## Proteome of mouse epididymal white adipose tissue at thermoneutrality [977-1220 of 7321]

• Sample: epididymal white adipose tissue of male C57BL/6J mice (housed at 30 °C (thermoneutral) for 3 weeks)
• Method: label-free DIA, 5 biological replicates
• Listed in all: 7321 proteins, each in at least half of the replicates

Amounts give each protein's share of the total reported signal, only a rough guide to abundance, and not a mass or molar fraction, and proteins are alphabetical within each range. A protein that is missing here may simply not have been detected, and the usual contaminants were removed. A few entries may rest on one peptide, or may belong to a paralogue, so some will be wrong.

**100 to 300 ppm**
• ATP-binding cassette sub-family B member 6 (Abcb6) [Q9DC29]
• ATP-binding cassette sub-family F member 1 (Abcf1) [Q6P542]
• Complex I assembly factor ACAD9, mitochondrial (Acad9) [Q8JZN5]
• Angiotensin-converting enzyme (Ace) [P09470]
• Tartrate-resistant acid phosphatase type 5 (Acp5) [Q05117]
• Acetyl-coenzyme A synthetase, cytoplasmic (Acss2) [Q9QXG4]
• Adenylosuccinate lyase (Adsl) [P54822]
• Afadin (Afdn) [Q9QZQ1]
• 1-acyl-sn-glycerol-3-phosphate acyltransferase gamma (Agpat3) [Q9D517]
• Adenylate kinase isoenzyme 1 (Ak1) [Q9R0Y5]
• Delta-1-pyrroline-5-carboxylate dehydrogenase, mitochondrial (Aldh4a1) [Q8CHT0]
• Protein AMBP (Ambp) [Q07456]
• AP-1 complex subunit beta-1 (Ap1b1/Ap2b1) [O35643]
• AP-2 complex subunit alpha-1 (Ap2a1/Ap2a2) [P17426]
• AP-2 complex subunit sigma (Ap2s1) [P62743]
• AP-3 complex subunit beta-1 (Ap3b1) [Q9Z1T1]
• Apolipoprotein C-III (Apoc3) [P33622]
• Coatomer subunit delta (Arcn1) [Q5XJY5]
• Rho GTPase-activating protein 1 (Arhgap1) [Q5FWK3]
• Rho GDP-dissociation inhibitor 2 (Arhgdib) [Q61599]
• Asparagine synthetase [glutamine-hydrolyzing] (Asns) [Q61024]
• Atlastin-1 (Atl1/Atl3) [Q8BH66]
• Sodium/potassium-transporting ATPase subunit alpha-2 (Atp1a2/Atp1a1/Atp1a4) [Q6PIE5]
• Sodium/potassium-transporting ATPase subunit beta-1 (Atp1b1) [P14094]
• Plasma membrane calcium-transporting ATPase 1 (Atp2b1/Atp2b4) [G5E829]
• V-type proton ATPase catalytic subunit A (Atp6v1a) [P50516]
• V-type proton ATPase subunit B, brain isoform (Atp6v1b2) [P62814]
• Zinc-alpha-2-glycoprotein (Azgp1) [Q64726]
• Basal cell adhesion molecule (Bcam) [Q9R069]
• Biliverdin reductase A (Blvra) [Q9CY64]
• 3'(2'),5'-bisphosphate nucleotidase 1 (Bpnt1) [Q9Z0S1]
• Complement component 1 Q subcomponent-binding protein, mitochondrial (C1qbp) [O35658]
• T-complex protein 1 subunit eta (Cct7) [P80313]
• CD81 antigen (Cd81) [P35762]
• Choline/ethanolaminephosphotransferase 1 (Cept1) [Q8BGS7]
• Liver carboxylesterase 1 (Ces1/Ces1f) [Q8VCC2]
• Complement factor I (Cfi) [Q61129]
• Choline dehydrogenase, mitochondrial (Chdh) [Q8BJ64]
• Clathrin light chain B (Cltb) [Q6IRU5]
• CKLF-like MARVEL transmembrane domain-containing protein 4 (Cmtm4) [Q8CJ61]
• Collagen alpha-6(VI) chain (Col6a6) [Q8C6K9]
• Coatomer subunit alpha (Copa) [Q8CIE6]
• Coatomer subunit beta' (Copb2) [O55029]
• Coatomer subunit epsilon (Cope) [O89079]
• Coatomer subunit gamma-1 (Copg1) [Q9QZE5]
• Coronin-1A (Coro1a) [O89053]
• Mast cell carboxypeptidase A (Cpa3) [P15089]
• Carboxypeptidase N subunit 2 (Cpn2) [Q9DBB9]
• Copine-2 (Cpne2/Cpne3/Cpne8/…) [P59108]
• Cysteine-rich protein 2 (Crip2) [Q9DCT8]
• Gamma-crystallin D (Crygd/Cryga/Cryge/…) [P04342]
• Quinone oxidoreductase (Cryz) [P47199]
• Cathepsin Z (Ctsz) [Q9WUU7]
• Cytoglobin (Cygb) [Q9CX80]
• Dystroglycan 1 (Dag1) [Q62165]
• Aspartate--tRNA ligase, cytoplasmic (Dars1) [Q922B2]
• Dynactin subunit 3 (Dctn3) [Q9Z0Y1]
• Spliceosome RNA helicase Ddx39b (Ddx39b) [Q9Z1N5]
• Desmin (Des) [P31001]
• Dehydrogenase/reductase SDR family member 4 (Dhrs4) [Q99LB2]
• DnaJ homolog subfamily A member 2 (Dnaja2) [Q9QYJ0]
• Dynamin-1 (Dnm1/Dnm2) [P39053]
• Dolichol-phosphate mannosyltransferase subunit 1 (Dpm1) [O70152]
• Cytoplasmic dynein 1 light intermediate chain 1 (Dync1li1) [Q8R1Q8]
• Enoyl-CoA hydratase domain-containing protein 3, mitochondrial (Echdc3) [Q9D7J9]
• Epidermal growth factor receptor (Egfr) [Q01279]
• Eukaryotic translation initiation factor 1 (Eif1/Eif1b) [P48024]
• Eukaryotic translation initiation factor 2 subunit 1 (Eif2s1) [Q6ZWX6]
• Eukaryotic translation initiation factor 3 subunit J-A (Eif3j1/Eif3j2) [Q3UGC7]
• Eukaryotic translation initiation factor 3 subunit K (Eif3k) [Q9DBZ5]
• Eukaryotic translation initiation factor 6 (Eif6) [O55135]
• ELAV-like protein 1 (Elavl1) [P70372]
• Beta-enolase (Eno3) [P21550]
• Epoxide hydrolase 1 (Ephx1) [Q9D379]
• Endoplasmic reticulum lectin 1 (Erlec1) [Q8VEH8]
• Fermitin family homolog 2 (Fermt2) [Q8CIB5]
• Mitochondrial fission 1 protein (Fis1) [Q9CQ92]
• Peptidyl-prolyl cis-trans isomerase FKBP5 (Fkbp5) [Q64378]
• Dimethylaniline monooxygenase [N-oxide-forming] 2 (Fmo2) [Q8K2I3]
• Gamma-aminobutyric acid receptor-associated protein-like 2 (Gabarapl2/Gabarapl1/Gabarap) [P60521]
• Galactokinase (Galk1) [Q9R0N0]
• Galactose mutarotase (Galm) [Q8K157]
• Glycine--tRNA ligase (Gars1) [Q9CZD3]
• Glutamate--cysteine ligase regulatory subunit (Gclm) [O09172]
• Glia maturation factor beta (Gmfb/Gmfg) [Q9CQI3]
• Guanine nucleotide-binding protein G(i) subunit alpha-3 (Gnai3) [Q9DC51]
• Glycogenin-1 (Gyg1) [Q9R062]
• H-2 class I histocompatibility antigen, K-B alpha chain (H2-K1) [P01901]
• Histone H2A.Z (H2az1/H2az2) [P0C0S6]
• Very-long-chain (3R)-3-hydroxyacyl-CoA dehydratase 2 (Hacd2) [Q9D3B1]
• Hemoglobin subunit beta-H1 (Hbb-bh1) [P04444]
• Hepatoma-derived growth factor (Hdgf) [P51859]
• Haloacid dehalogenase-like hydrolase domain-containing protein 2 (Hdhd2) [Q3UGR5]
• Heme-binding protein 1 (Hebp1) [Q9R257]
• Heme oxygenase 2 (Hmox2) [O70252]
• Heterogeneous nuclear ribonucleoprotein A0 (Hnrnpa0) [Q9CX86]
• Heterogeneous nuclear ribonucleoproteins C1/C2 (Hnrnpc) [Q9Z204]
• Heterogeneous nuclear ribonucleoprotein D-like (Hnrnpdl) [Q9Z130]
• Heterogeneous nuclear ribonucleoprotein M (Hnrnpm) [Q9D0E1]
• (3R)-3-hydroxyacyl-CoA dehydrogenase (Hsd17b8) [P50171]
• Hydroxysteroid dehydrogenase-like protein 2 (Hsdl2) [Q2TPA8]
• Heat shock 70 kDa protein 12B (Hspa12b) [Q9CZJ2]
• Hypoxia up-regulated protein 1 (Hyou1) [Q9JKR6]
• Isoamyl acetate-hydrolyzing esterase 1 homolog (Iah1) [Q9DB29]
• Isoleucine--tRNA ligase, mitochondrial (Iars2) [Q8BIJ6]
• Insulin-degrading enzyme (Ide) [Q9JHR7]
• Ig gamma-2A chain C region, A allele (Ighg/Ighg2a) [P01863]
• Ras GTPase-activating-like protein IQGAP1 (Iqgap1) [Q9JKF1]
• Integrin alpha-6 (Itga6) [Q61739]
• Inter-alpha-trypsin inhibitor heavy chain H5 (Itih5) [Q8BJD1]
• Histone acetyltransferase KAT6B (Kat6b) [Q8BRB7]
• BTB/POZ domain-containing protein KCTD12 (Kctd12) [Q6WVG3]
• Kynurenine--oxoglutarate transaminase 3 (Kyat3) [Q71RI9]
• Ragulator complex protein LAMTOR1 (Lamtor1) [Q9CQ22]
• Galectin-3-binding protein (Lgals3bp) [Q07797]
• LIM and calponin homology domains-containing protein 1 (Limch1) [Q3UH68]
• LIM and senescent cell antigen-like-containing domain protein 1 (Lims1) [Q99JW4]
• Lysophospholipid acyltransferase 5 (Lpcat3) [Q91V01]
• Acyl-CoA:lysophosphatidylglycerol acyltransferase 1 (Lpgat1) [Q91YX5]
• Prolow-density lipoprotein receptor-related protein 1 (Lrp1) [Q91ZX7]
• Protein LSM12 (Lsm12) [Q9D0R8]
• Mitogen-activated protein kinase 1 (Mapk1) [P63085]
• Myristoylated alanine-rich C-kinase substrate (Marcks) [P26645]
• S-adenosylmethionine synthase isoform type-2 (Mat2a) [Q3THS6]
• LRP chaperone MESD (Mesd) [Q9ERE7]
• Methionine aminopeptidase 2 (Metap2) [O08663]
• Mannose-P-dolichol utilization defect 1 protein (Mpdu1) [Q9R0Q9]
• NADH-ubiquinone oxidoreductase chain 3 (mt-Nd3) [P03899]
• S-methyl-5'-thioadenosine phosphorylase (Mtap) [Q9CQ65]
• Cytochrome c oxidase subunit 1 (Mtco1) [P00397]
• C-1-tetrahydrofolate synthase, cytoplasmic (Mthfd1) [Q922D8]
• Myeloid-associated differentiation marker (Myadm) [O35682]
• Nascent polypeptide-associated complex subunit alpha, muscle-specific form (Naca) [P70670]
• N-acetyl-D-glucosamine kinase (Nagk) [Q9QZ08]
• Nucleosome assembly protein 1-like 4 (Nap1l4) [Q78ZA7]
• Asparagine--tRNA ligase, cytoplasmic (Nars1) [Q8BP47]
• NADH dehydrogenase [ubiquinone] 1 alpha subcomplex subunit 9, mitochondrial (Ndufa9) [Q9DC69]
• NADH dehydrogenase [ubiquinone] 1 beta subcomplex subunit 4 (Ndufb4) [Q9CQC7]
• NADH dehydrogenase [ubiquinone] 1 beta subcomplex subunit 7 (Ndufb7) [Q9CR61]
• NADH dehydrogenase [ubiquinone] flavoprotein 1, mitochondrial (Ndufv1) [Q91YT0]
• NFU1 iron-sulfur cluster scaffold homolog, mitochondrial (Nfu1) [Q9QZ23]
• Na(+)/H(+) exchange regulatory cofactor NHE-RF1 (Nherf1) [P70441]
• Protein NipSnap homolog 2 (Nipsnap2) [O55126]
• Omega-amidase NIT2 (Nit2) [Q9JHW2]
• GTPase NRas (Nras/Kras/Hras) [P08556]
• NSFL1 cofactor p47 (Nsfl1c) [Q9CZ44]
• 5'(3')-deoxyribonucleotidase, cytosolic type (Nt5c) [Q9JM14]
• Nuclear migration protein nudC (Nudc) [O35685]
• Proliferation-associated protein 2G4 (Pa2g4) [P50580]
• Platelet-activating factor acetylhydrolase IB subunit beta (Pafah1b1) [P63005]
• Alpha-parvin (Parva) [Q9EPC1]
• Poly(rC)-binding protein 2 (Pcbp2) [Q61990]
• 28 kDa heat- and acid-stable phosphoprotein (Pdap1) [Q3UHX2]
• Programmed cell death protein 5 (Pdcd5) [P56812]
• Programmed cell death 6-interacting protein (Pdcd6ip) [Q9WU78]
• PDZ and LIM domain protein 5 (Pdlim5) [Q8CI51]
• Phosphatidylinositol transfer protein alpha isoform (Pitpna/Pitpnb) [P53810]
• Phospholipid phosphatase 3 (Plpp3) [Q99JY8]
• Phosphomannomutase 1 (Pmm1/Pmm2) [O35621]
• Mitochondrial-processing peptidase subunit alpha (Pmpca) [Q9DC61]
• Serine/threonine-protein phosphatase PP1-beta catalytic subunit (Ppp1cb) [P62141]
• Apoptosis-stimulating of p53 protein 1 (Ppp1r13b) [Q62415]
• Serine/threonine-protein phosphatase 2A 56 kDa regulatory subunit alpha isoform (Ppp2r5a) [Q6PD03]
• Prostamide/prostaglandin F synthase (Prxl2b) [Q9DB60]
• Proteasome subunit beta type-3 (Psmb3) [Q9R1P1]
• Proteasome subunit beta type-5 (Psmb5) [O55234]
• 26S proteasome regulatory subunit 4 (Psmc1) [P62192]
• 26S proteasome non-ATPase regulatory subunit 11 (Psmd11) [Q8BG32]
• 26S proteasome non-ATPase regulatory subunit 13 (Psmd13) [Q9WVJ2]
• 26S proteasome non-ATPase regulatory subunit 14 (Psmd14) [O35593]
• 26S proteasome non-ATPase regulatory subunit 2 (Psmd2) [Q8VDM4]
• 26S proteasome non-ATPase regulatory subunit 8 (Psmd8) [Q9CX56]
• Polypyrimidine tract-binding protein 1 (Ptbp1) [P17225]
• Queuosine 5'-phosphate N-glycosylase/hydrolase (QNG1) [G3X8U3]
• Ras-related protein Rab-5A (Rab5a) [Q9CQD1]
• Ras-related protein Rab-6A (Rab6a/Rab6b) [P35279]
• Ras-related protein Rab-9A (Rab9a) [Q9R0M6]
• UV excision repair protein RAD23 homolog B (Rad23b) [P54728]
• Ras-related protein Ral-B (Ralb) [Q9JIW9]
• Histone-binding protein RBBP4 (Rbbp4/Rbbp7) [Q60972]
• Retinol-binding protein 1 (Rbp1) [Q00915]
• Radixin (Rdx) [P26043]
• Transforming protein RhoA (Rhoa) [Q9QUI0]
• Large ribosomal subunit protein eL20 (Rpl18a) [P62717]
• Large ribosomal subunit protein eL21 (Rpl21) [O09167]
• Large ribosomal subunit protein eL27 (Rpl27) [P61358]
• Large ribosomal subunit protein uL3 (Rpl3) [P27659]
• Large ribosomal subunit protein eL34 (Rpl34) [Q9D1R9]
• Large ribosomal subunit protein uL29 (Rpl35) [Q6ZWV7]
• Large ribosomal subunit protein eL38 (Rpl38) [Q9JJI8]
• Large ribosomal subunit protein uL18 (Rpl5) [P47962]
• Large ribosomal subunit protein P1 (Rplp1) [P47955]
• Small ribosomal subunit protein uS11 (Rps14) [P62264]
• Small ribosomal subunit protein eS19 (Rps19) [Q9CZX8]
• Small ribosomal subunit protein uS7 (Rps5) [P97461]
• Small ribosomal subunit protein eS7 (Rps7) [P62082]
• Protein S100-A1 (S100a1) [P56565]
• Deoxynucleoside triphosphate triphosphohydrolase SAMHD1 (Samhd1) [Q60710]
• Succinate dehydrogenase cytochrome b560 subunit, mitochondrial (Sdhc) [Q9CZB0]
• Signal peptidase complex catalytic subunit SEC11A (Sec11a) [Q9R0P6]
• Protein transport protein Sec31A (Sec31a) [Q3UPL0]
• Protein transport protein Sec61 subunit alpha isoform 1 (Sec61a1/Sec61a2) [P61620]
• Septin-11 (Septin11/Septin8) [Q8C1B7]
• Protein SET (Set) [Q9EQU5]
• Splicing factor, proline- and glutamine-rich (Sfpq) [Q8VIJ6]
• Sideroflexin-3 (Sfxn3) [Q91V61]
• Delta-sarcoglycan (Sgcd) [P82347]
• Monocarboxylate transporter 1 (Slc16a1) [P53986]
• Solute carrier family 22 member 3 (Slc22a3) [Q9WTW5]
• Synaptosomal-associated protein 23 (Snap23) [O09044]
• Small nuclear ribonucleoprotein G (Snrpg) [P62309]
• Beta-1-syntrophin (Sntb1) [Q99L88]
• Sorting nexin-5 (Snx5) [Q9D8U8]
• Sortilin (Sort1) [Q6PHU5]
• SPARC (Sparc) [P07214]
• Sulfide:quinone oxidoreductase, mitochondrial (Sqor) [Q9R112]
• Spermidine synthase (Srm) [Q64674]
• Serine/arginine-rich splicing factor 2 (Srsf2) [Q62093]
• Stomatin (Stom) [P54116]
• Small ubiquitin-related modifier 2 (Sumo2/Sumo3) [P61957]
• Tapasin (Tapbp) [Q9R233]
• T-complex protein 1 subunit alpha (Tcp1) [P11983]
• Thy-1 membrane glycoprotein (Thy1) [P01831]
• Tubulointerstitial nephritis antigen-like (Tinagl1) [Q99JR5]
• Mitochondrial import receptor subunit TOM20 homolog (Tomm20) [Q9DCC8]
• Tumor protein D54 (Tpd52l2) [Q9CYZ2]
• Tripeptidyl-peptidase 1 (Tpp1) [O89023]
• Tubulin polymerization-promoting protein family member 3 (Tppp3) [Q9CRB6]
• Trafficking regulator of GLUT4 1 (Trarg1) [Q8C838]
• Tetratricopeptide repeat protein 7B (Ttc7b) [E9Q6P5]
• Titin (Ttn) [A2ASS6]
• Tubulin beta-6 chain (Tubb6) [Q922F4]
• Ubiquitin-conjugating enzyme E2 K (Ube2k) [P61087]
• Ubiquilin-1 (Ubqln1) [Q8R317]
• UBX domain-containing protein 1 (Ubxn1) [Q922Y1]
• Ubiquitin-fold modifier-conjugating enzyme 1 (Ufc1) [Q9CR09]
• UDP-glucose:glycoprotein glucosyltransferase 1 (Uggt1) [Q6P5E4]
• UDP-glucuronosyltransferase 1A9 (Ugt1a9/Ugt1a1/Ugt1a6/…) [Q62452]
• Cytochrome b-c1 complex subunit 6, mitochondrial (Uqcrh) [P99028]
• Ubiquitin carboxyl-terminal hydrolase 14 (Usp14) [Q9JMA1]
• Intermembrane lipid transfer protein VPS13C (Vps13c) [Q8BX70]
• Exportin-1 (Xpo1) [Q6P5F9]
• Zyxin (Zyx) [Q62523]

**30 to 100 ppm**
• Large ribosomal subunit protein uL3-like (Rpl3l/Rpl3) [E9PWZ3]